# Bos taurus U6 snRNA-associated Sm-like protein LSm3 (LSM3)

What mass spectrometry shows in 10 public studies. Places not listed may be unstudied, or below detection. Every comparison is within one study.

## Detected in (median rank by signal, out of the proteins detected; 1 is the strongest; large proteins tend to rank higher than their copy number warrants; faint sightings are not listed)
submandibular gland [rank 390 of 3100 (1 study)]
rumen wall [rank 360 of 560 (1 study)]
testis [rank 1400 of 4400 (1 study)]
soft palate epithelial cells (Bos taurus with Foot-and-mouth disease virus) [rank 1300 of 2400 (1 study)]
corpus luteum [rank 1100 of 1700 (1 study)]
4-6 cell embryo [rank 1100 of 1600 (1 study)]
anterior pituitary [rank 1800 of 3800 (1 study)]
MDBK cells (Bos taurus with Caprine alphaherpesvirus 1) [rank 1800 of 3100 (1 study)]
MDBK cells [rank 1800 of 3100 (1 study)]
kidney [rank 3600 of 5200 (1 study)]

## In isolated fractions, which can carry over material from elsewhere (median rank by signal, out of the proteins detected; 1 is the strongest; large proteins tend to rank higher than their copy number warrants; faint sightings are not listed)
endometrium, decellularized extracellular matrix [rank 64 of 1900 (1 study)]
oviduct, decellularized extracellular matrix [rank 150 of 2500 (1 study)]
ovarian cortex, decellularized extracellular matrix [rank 140 of 1900 (1 study)]
ovarian medulla, decellularized extracellular matrix [rank 170 of 2200 (1 study)]

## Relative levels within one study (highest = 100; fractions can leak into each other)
endometrium decellularized extracellular matrix 100, oviduct decellularized extracellular matrix 53, ovarian cortex decellularized extracellular matrix 53, ovarian medulla decellularized extracellular matrix 40

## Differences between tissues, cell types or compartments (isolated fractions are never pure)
endometrium vs oviduct — Bos taurus decellularized extracellular matrix — 1.8× higher (n=10)